ACAA2 (Acetyl-CoA acyltransferase 2) in Oryctolagus cuniculus

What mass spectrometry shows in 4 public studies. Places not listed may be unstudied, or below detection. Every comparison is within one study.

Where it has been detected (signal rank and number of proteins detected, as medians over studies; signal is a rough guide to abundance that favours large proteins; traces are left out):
heart left ventricle — no. 68 of 4300 (1 study)
liver — no. 61 of 800 (3 studies, 61 to 110)
liver (Oryctolagus cuniculus with Rabbit haemorrhagic disease virus) — no. 140 of 1200 (1 study)